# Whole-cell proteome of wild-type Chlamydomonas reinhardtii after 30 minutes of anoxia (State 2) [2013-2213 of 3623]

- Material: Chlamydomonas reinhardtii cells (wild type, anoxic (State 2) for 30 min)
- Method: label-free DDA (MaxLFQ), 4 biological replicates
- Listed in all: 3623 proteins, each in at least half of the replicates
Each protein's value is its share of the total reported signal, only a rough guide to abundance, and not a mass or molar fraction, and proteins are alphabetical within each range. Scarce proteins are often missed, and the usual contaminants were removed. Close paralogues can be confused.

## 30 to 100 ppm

| Gene | Name |
| --- | --- |
| CFAP20 | Cilia- and flagella-associated protein 20 |
| CHLRE_01g002350v5 | __unknown protein__ aka NAE1 aka Cre01.g002350_4532.1 |
| CHLRE_01g003376v5 | __unknown protein__ aka Cre01.g003376_4532.1 |
| CHLRE_01g004000v5 | __unknown protein__ |
| CHLRE_01g017050v5 | MCP1 Mitochondrial substrate carrier protein aka Cre01.g017050_4532.1 aka Cre01.g017050_4532.2 |
| CHLRE_01g018600v5 | __unknown protein__ aka Cre01.g018600_4532.1 |
| CHLRE_01g028101v5 | __unknown protein__ |
| CHLRE_01g028250v5 | GEA1 Putative lysophospholipase, glycerol-ester acylhydrolase aka Cre01.g028250_4532.1 |
| CHLRE_01g034451v5 | __unknown protein__ aka Cre01.g034451_4532.1 |
| CHLRE_01g035850v5 | SEC24B COP-II coat subunit aka Cre01.g035850_4532.1 aka Cre01.g035850_4532.3 |
| CHLRE_01g038600v5 | Uncharacterized protein |
| CHLRE_01g041000v5 | __unknown protein__ aka Cre01.g041000_4532.1 |
| CHLRE_01g043450v5 | __unknown protein__ aka Cre01.g043450_4532.1 |
| CHLRE_01g051100v5 | __unknown protein__ aka Cre01.g051100_4532.1 |
| CHLRE_01g054700v5 | __unknown protein__ aka Cre01.g054700_4532.1 |
| CHLRE_02g076100v5 | __unknown protein__ aka Cre02.g076100_4532.1 |
| CHLRE_02g084750v5 | __unknown protein__ aka Cre02.g084750_4532.1 |
| CHLRE_02g092350v5 | CYP51G1 Cytochrome P450, CYP51 superfamily aka Cre02.g092350_4532.1 |
| CHLRE_02g105200v5 | __unknown protein__ aka Cre02.g105200_4532.1 |
| CHLRE_02g105500v5 | AOD1 Acetylornithine deacetylase |
| CHLRE_02g107450v5 | ATS2 ATP-sulfurylase aka Cre02.g107450_4532.1 |
| CHLRE_02g112600v5 | __unknown protein__ aka Cre02.g112600_4532.1 |
| CHLRE_02g113600v5 | __unknown protein__ aka Cre02.g113600_4532.1 |
| CHLRE_02g142126v5 | FAP115 Flagellar Associated Protein 115 aka Cre02.g142126_4532.1 |
| CHLRE_02g144850v5 | CGLD26 Conserved in the Green Lineage and Diatoms |
| CHLRE_03g145427v5 | __unknown protein__ aka Cre03.g145427_4532.1 |
| CHLRE_03g154600v5 | __unknown protein__ aka Cre03.g154600_4532.1 |
| CHLRE_03g156100v5 | __unknown protein__ aka Cre03.g156100_4532.1 |
| CHLRE_03g160200v5 | PFH12 Prolyl 4-hydroxylase 12 aka Cre03.g160200_4532.1 |
| CHLRE_03g161800v5 | __unknown protein__ |
| CHLRE_03g164900v5 | __unknown protein__ |
| CHLRE_03g174200v5 | __unknown protein__ aka Cre03.g174200_4532.2 |
| CHLRE_03g176400v5 | __unknown protein__ aka Cre03.g176400_4532.1 |
| CHLRE_03g177900v5 | TOB38 subunit of 38 kDa of the the TOB complex aka MTX1 aka Cre03.g177900_4532.1 |
| CHLRE_03g181250v5 | CGLD13 conserved protein related to nucleoside diphosphate sugar epimerase aka Cre03.g181250_4532.1 |
| CHLRE_03g182500v5 | SRP72 Subunit of the Signal Recognition Particle aka Cre03.g182500_4532.1 |
| CHLRE_03g183350v5 | SNF2-related DNA/RNA helicase |
| CHLRE_03g193700v5 | __unknown protein__ |
| CHLRE_03g196550v5 | Found in Chlamydomonas, Volvox and Micromonas but not strongly conserved elsewhere |
| CHLRE_03g201100v5 | FHL1 FtsH-like ATPase |
| CHLRE_03g210177v5 | __unknown protein__ aka Cre03.g210177_4532.1 |
| CHLRE_04g213100v5 | CGLD7 conserved, expressed esterase / lipase / thioesterase family protein aka Cre04.g213100_4532.1 |
| CHLRE_04g213985v5 | __unknown protein__ aka Cre04.g213985_4532.1 |
| CHLRE_04g216350v5 | CPLD3 Conserved in the Plant Lineage and Diatoms |
| CHLRE_05g234700v5 | PYK3 Pyruvate kinase aka Cre05.g234700_4532.1 |
| CHLRE_05g235550v5 | __unknown protein__ aka OPR125 aka Cre05.g235550_4532.1 |
| CHLRE_05g240650v5 | DNJ32 DnaJ-like protein aka Cre05.g240650_4532.1 |
| CHLRE_05g241650v5 | __unknown protein__ aka Cre05.g241650_4532.1 |
| CHLRE_05g241850v5 | ACLA1 ATP citrate lyase, subunit A aka Cre05.g241850_4532.1 aka Cre05.g241850_4532.2 |
| CHLRE_06g251100v5 | NMT1 N-myristoyl transferase |
| CHLRE_06g256750v5 | FAT1 acyl carrier protein thioesterase, putative aka Cre06.g256750_4532.1 |
| CHLRE_06g260200v5 | MCP18 Mitochondrial substrate carrier protein aka Cre06.g260200_4532.1 aka Cre06.g260200_4532.2 |
| CHLRE_06g267600v5 | LCYE1 lycopene epsilon cyclase, putative chloroplast precursor aka Cre06.g267600_4532.1 aka Cre06.g267600.t2.1 |
| CHLRE_06g270750v5 | __unknown protein__ aka Cre06.g270750_4532.1 |
| CHLRE_06g271700v5 | Metallopeptidase M20 family protein |
| CHLRE_06g275300v5 | __unknown protein__ |
| CHLRE_06g278097v5 | putative mRNA export protein aka RAE1 aka Cre06.g278097_4532.1 |
| CHLRE_06g278142v5 | __unknown protein__ aka Cre06.g278142_4532.1 |
| CHLRE_06g281800v5 | __unknown protein__ aka Cre06.g281800_4532.1 |
| CHLRE_06g282900v5 | __unknown protein__ aka Cre06.g282900_4532.1 |
| CHLRE_06g286550v5 | __unknown protein__ aka Cre06.g286550_4532.1 |
| CHLRE_06g290150v5 | CGL65 Conserved in the Green Lineage aka RIMP1 aka Cre06.g290150_4532.1 |
| CHLRE_06g292500v5 | CYN23b conserved expressed protein cyclophilin type |
| CHLRE_06g294000v5 | CGL113 Dienelactone hydrolase family protein aka Cre06.g294000_4532.1 |
| CHLRE_06g296400v5 | __unknown protein__ aka Cre06.g296400_4532.1 |
| CHLRE_06g309050v5 | NOT2 Negative regulator of transcription aka Cre06.g309050_4532.1 aka Cre06.g309050_4532.3 |
| CHLRE_07g314100v5 | __unknown protein__ aka Cre07.g314100_4532.1 |
| CHLRE_07g317150v5 | Dual-specificity protein phosphatase |
| CHLRE_07g325748v5 | __unknown protein__ aka Cre07.g325748_4532.1 |
| CHLRE_07g333150v5 | __unknown protein__ |
| CHLRE_07g339750v5 | HEM2 Ferrochelatase |
| CHLRE_07g342800v5 | CGL16 Conserved in the Green Lineage aka Cre07.g342800_4532.1 |
| CHLRE_07g342920v5 | __unknown protein__ |
| CHLRE_07g344900v5 | __unknown protein__ aka Cre07.g344900_4532.1 aka Cre07.g344900.t2.1 aka Cre07.g344900_4532.2 |
| CHLRE_08g370550v5 | __unknown protein__ |
| CHLRE_08g372800v5 | Nuclear pre-mRNA splicing factor involved in polyadenylation, CPSF family aka Cre08.g372800_4532.1 |
| CHLRE_08g377150v5 | __unknown protein__ aka Cre08.g377150_4532.1 |
| CHLRE_08g380000v5 | UMM7 UbiE/COQ5 methyltransferase family protein aka Cre08.g380000_4532.1 aka Cre08.g380000_4532.2 |
| CHLRE_08g380300v5 | MSRA3 Peptide methionine-S-sulfoxide reductase |
| CHLRE_08g384900v5 | FAP356 Flagellar Associated Protein 356 aka Cre08.g384900_4532.1 |
| CHLRE_09g386743v5 | __unknown protein__ |
| CHLRE_09g387245v5 | __unknown protein__ aka STT3A aka Cre09.g387245_4532.1 |
| CHLRE_09g388500v5 | __unknown protein__ aka Cre09.g388500_4532.1 |
| CHLRE_09g390282v5 | __unknown protein__ aka Cre09.g390282_4532.2 |
| CHLRE_09g392430v5 | __unknown protein__ aka Cre09.g392430_4532.1 |
| CHLRE_09g393136v5 | __unknown protein__ aka Cre09.g393136_4532.1 |
| CHLRE_09g396772v5 | Similar to Gametolysin and Autolysin aka Cre09.g396772_4532.1 |
| CHLRE_09g397250v5 | FAD5A Delta-9 desaturase aka Cre09.g397250_4532.1 aka Cre09.g397250_4532.3 aka Cre09.g397250_4532.2 |
| CHLRE_09g397900v5 | __unknown protein__ aka Cre09.g397900_4532.1 aka Cre09.g397900_4532.2 |
| CHLRE_09g402256v5 | __unknown protein__ aka Cre09.g402256_4532.1 aka Cre09.g402256.t2.1 |
| CHLRE_09g402404v5 | __unknown protein__ |
| CHLRE_09g405550v5 | TIM21 Mitochondrial inner membrane translocase subunit aka Cre09.g405550_4532.1 |
| CHLRE_10g421700v5 | GPD4 Glycerol-3-phosphate dehydrogenase/dihydroxyacetone-3-phosphate reductase aka Cre10.g421700_4532.1 |
| CHLRE_10g424500v5 | CPK4 putative carbohydrate kinase |
| CHLRE_10g426250v5 | __unknown protein__ aka Cre10.g426250_4532.1 |
| CHLRE_10g428650v5 | CDPKK1 Calcium/calmodulin-dependent protein kinase aka Cre10.g428650_4532.1 |
| CHLRE_10g429150v5 | PRT1 Anthranilate phosphoribosyltransferase |
| CHLRE_10g433100v5 | __unknown protein__ aka OBGE1 aka Cre10.g433100_4532.1 |
| CHLRE_10g435550v5 | DOH1 Deoxyhypusine hydroxylase/monooxygenase aka Cre10.g435550_4532.1 |
| CHLRE_10g438700v5 | __unknown protein__ aka Cre10.g438700_4532.1 |
| CHLRE_10g446900v5 | __unknown protein__ aka Cre10.g446900_4532.1 |
| CHLRE_10g466250v5 | PRP20 Putative Utp21 subunit of U3 snoRNP aka Cre10.g466250_4532.1 |
| CHLRE_10g466450v5 | __unknown protein__ aka Cre10.g466450_4532.1 |
| CHLRE_11g467531v5 | __unknown protein__ aka Cre11.g467531_4532.1 |
| CHLRE_11g467681v5 | __unknown protein__ aka Cre11.g467681_4532.2 |
| CHLRE_11g478100v5 | __unknown protein__ aka Cre11.g478100_4532.1 |
| CHLRE_11g478240v5 | __unknown protein__ aka Cre11.g478240_4532.1 |
| CHLRE_12g485150v5 | GAP1 Glyceraldehyde 3-phosphate dehydrogenase aka GAPC1 aka Cre12.g485150_4532.1 |
| CHLRE_12g486050v5 | __unknown protein__ aka Cre12.g486050_4532.1 |
| CHLRE_12g487100v5 | TSM2 Methionyl-tRNA synthetase |
| CHLRE_12g499350v5 | EFH7 EF-hand Calcium binding protein aka Cre12.g499350_4532.1 |
| CHLRE_12g510000v5 | __unknown protein__ |
| CHLRE_12g515850v5 | PCN1 Proliferating cell nuclear antigen homolog aka Cre12.g515850_4532.1 aka Cre12.g515850_4532.2 |
| CHLRE_12g518900v5 | Aldo/keto reductase aka Cre12.g518900_4532.1 |
| CHLRE_12g519450v5 | __unknown protein__ aka Cre12.g519450_4532.1 |
| CHLRE_12g523200v5 | NURF55 Nucleosome remodeling factor |
| CHLRE_12g524200v5 | SPC25 Signal Peptidase, 25 kDa catalytic subunit aka Cre12.g524200_4532.1 |
| CHLRE_12g529600v5 | RPA1 DNA-directed RNA polymerase I subunit 1 aka Cre12.g529600_4532.1 |
| CHLRE_12g537000v5 | __unknown protein__ aka Cre12.g537000_4532.1 |
| CHLRE_12g538700v5 | CPLD62 Conserved in the Plant Lineage and Diatoms aka Cre12.g538700_4532.1 |
| CHLRE_12g541550v5 | __unknown protein__ aka Cre12.g541550_4532.1 |
| CHLRE_12g553100v5 | __unknown protein__ |
| CHLRE_12g554750v5 | Ubiquitin-like Protein aka Cre12.g554750_4532.1 |
| CHLRE_12g554953v5 | ETF2 Electron transfer flavoprotein beta subunit aka ETFB1 aka Cre12.g554953_4532.1 |
| CHLRE_12g555951v5 | RFD1 Riboflavin metabolism-associated deaminase |
| CHLRE_12g558650v5 | EIF2BD eIF-2B delta subunit aka Cre12.g558650_4532.1 |
| CHLRE_13g562475v5 | __unknown protein__ aka Cre13.g562475_4532.1 |
| CHLRE_13g562501v5 | SELD Selenophosphate synthetase aka SELD1 aka Cre13.g562501_4532.1 |
| CHLRE_13g564050v5 | __unknown protein__ aka Cre13.g564050_4532.1 |
| CHLRE_13g566250v5 | __unknown protein__ aka Cre13.g566250_4532.1 |
| CHLRE_13g586050v5 | __unknown protein__ |
| CHLRE_13g589167v5 | __unknown protein__ aka Cre13.g589167_4532.1 |
| CHLRE_13g603550v5 | __unknown protein__ aka Cre13.g603550_4532.1 |
| CHLRE_13g606050v5 | TSY1 Tyrosyl-tRNA synthetase aka Cre13.g606050_4532.1 |
| CHLRE_13g607300v5 | FAP352 Flagellar Associated Protein 352 aka Cre13.g607300_4532.1 |
| CHLRE_13g608000v5 | CPLD52 Conserved in the Plant Lineage and Diatoms |
| CHLRE_14g617600v5 | DEG9 Deg protease aka Cre14.g617600_4532.1 |
| CHLRE_14g618950v5 | __unknown protein__ aka Cre14.g618950_4532.1 |
| CHLRE_14g632950v5 | NOT1 Component of CCR4-NOT transcriptional regulator complex aka Cre14.g632950_4532.1 |
| CHLRE_15g641600v5 | __unknown protein__ |
| CHLRE_16g656500v5 | ALA3 ATPase, phospholipid transporter aka Cre16.g656500_4532.1 |
| CHLRE_16g658526v5 | TGD3 Putative ABC transport system ATP-binding protein |
| CHLRE_16g659900v5 | __unknown protein__ aka Cre16.g659900_4532.1 |
| CHLRE_16g663600v5 | PHT7 Sodium-dependent phosphate transporter, major facilitator superfamily |
| CHLRE_16g664000v5 | HLM25 Histone-lysine N-methyltransferase |
| CHLRE_16g675450v5 | Short-chain dehydrogenase/reductase aka Cre16.g675450_4532.1 aka Cre16.g675450.t3.1 |
| CHLRE_16g676650v5 | AP1G1 Gamma1-Adaptin aka Cre16.g676650_4532.1 |
| CHLRE_16g679300v5 | CGL139 Conserved in the Green Lineage |
| CHLRE_16g680944v5 | __unknown protein__ aka Cre16.g680944_4532.1 aka Cre16.g680944_4532.2 |
| CHLRE_16g681850v5 | __unknown protein__ |
| CHLRE_16g687950v5 | ETF1 Electron transfer flavoprotein alpha subunit aka ETFA1 aka Cre16.g687950_4532.1 |
| CHLRE_16g691552v5 | NDA1 Type-II NADH dehydrogenase aka Cre16.g691552_4532.2 |
| CHLRE_17g705900v5 | __unknown protein__ aka Cre17.g705900_4532.1 |
| CHLRE_17g721850v5 | SSA16 cilia-sensing, structure and/or assembly aka Cre17.g721850_4532.1 |
| CHLRE_17g730250v5 | Proteasome-interacting thioredoxin aka PIT1 aka Cre17.g730250_4532.1 |
| CHLRE_17g732100v5 | SSA4 cilia-sensing, structure and/or assembly |
| CHLRE_17g732300v5 | GAL1 Galactose kinase |
| CHLRE_17g739550v5 | CPLD12 Conserved in the Plant Lineage and Diatoms |
| CHLRE_18g749947v5 | FAP21 Coiled-Coil Flagellar Associated Protein 21 |
| CHLRE_18g750047v5 | FMG1 Flagella Membrane Glycoprotein 1A aka FMG1A aka Cre18.g750047_4532.1 |
| CHLRE_19g750147v5 | __unknown protein__ aka Cre19.g750147_4532.1 |
| Cre01.g800000_4532.1 | __unknown protein__ |
| Cre02.g095092.t1.1 | PSY1 Phytoene synthase aka Cre02.g095092_4532.1 |
| Cre02.g113400.t1.2 | Parkin Co-Regulated Gene Protein aka PACRG1 aka Cre02.g113400_4532.1 |
| Cre02.g800236_4532.1 | __unknown protein__ |
| Cre03.g200431.t1.1 | __unknown protein__ aka Cre03.g200431_4532.1 |
| Cre06.g252000.t1.2 | LZTFL1 Leucine Zipper Transcription Factor Like 1 |
| Cre06.g800716_4532.1 | __unknown protein__ |
| Cre12.g490700.t1.2 | MIN1 Mini-eyespot protein aka Cre12.g490700_4532.1 |
| Cre12.g801343_4532.1 | __unknown protein__ |
| FAP9 | Intraflagellar transport protein 22 |

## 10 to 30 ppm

| Gene | Protein name |
| --- | --- |
| CHLRE_01g013300v5 | DEG10 Deg protease |
| CHLRE_01g013801v5 | tocopherol cyclase aka TCY1 aka Cre01.g013801_4532.1 |
| CHLRE_02g075650v5 | __unknown protein__ aka Cre02.g075650_4532.1 |
| CHLRE_02g088700v5 | __unknown protein__ aka Cre02.g088700_4532.1 |
| CHLRE_02g107550v5 | CVL2 membrane protein aka Cre02.g107550_4532.1 aka Cre02.g107550.t2.1 |
| CHLRE_02g115900v5 | __unknown protein__ aka Cre02.g115900_4532.1 |
| CHLRE_03g163700v5 | __unknown protein__ aka POB26 aka Cre03.g163700_4532.1 |
| CHLRE_03g178400v5 | __unknown protein__ aka Cre03.g178400_4532.1 |
| CHLRE_04g228350v5 | DLA4 Dihydrolipoamide acetyltransferase aka Cre04.g228350_4532.1 |
| CHLRE_05g230850v5 | __unknown protein__ aka Cre05.g230850_4532.1 |
| CHLRE_06g249300v5 | ARP5 Actin-related protein, putative SWR-C component aka Cre06.g249300_4532.2 |
| CHLRE_06g278183v5 | __unknown protein__ |
| CHLRE_06g282200v5 | SNF7 Subunit of the ESCRT-III complex, SNF homolog aka Cre06.g282200_4532.1 |
| CHLRE_06g291850v5 | __unknown protein__ aka Cre06.g291850_4532.6 aka Cre06.g291850_4532.3 |
| CHLRE_08g382850v5 | LYR2 Complex 1 protein (LYR family) aka ISD11 aka Cre08.g382850_4532.1 |
| CHLRE_11g482483v5 | __unknown protein__ |
| CHLRE_12g514450v5 | Pre-mRNA splicing factor aka Cre12.g514450_4532.1 |
| CHLRE_12g530850v5 | __unknown protein__ aka Cre12.g530850_4532.1 |
| CHLRE_12g539900v5 | __unknown protein__ aka Cre12.g539900_4532.1 |
| CHLRE_12g551000v5 | __unknown protein__ aka Cre12.g551000_4532.1 |
| CHLRE_12g552850v5 | CGL77 Conserved in the Green Lineage aka Cre12.g552850_4532.1 |
| CHLRE_12g559450v5 | __unknown protein__ |
| CHLRE_14g611700v5 | PLAP8 Plastid lipid associated protein |
| CHLRE_14g620350v5 | GCH3 Putative GTP cyclohydrolase aka Cre14.g620350_4532.1 |
| CHLRE_16g648900v5 | __unknown protein__ |
| CHLRE_16g664850v5 | __unknown protein__ aka Cre16.g664850_4532.1 |
| CHLRE_16g675350v5 | __unknown protein__ aka Cre16.g675350_4532.1 |
| CHLRE_17g705500v5 | PHC23 Pherophorin-chlamydomonas homolog 23 |
| CHLRE_18g748447v5 | NFU1 Iron-sulfur cluster assembly protein aka Cre18.g748447_4532.1 |
| Cre07.g330200.t1.2 | RSP9 Radial Spoke Protein 9 aka Cre07.g330200_4532.1 |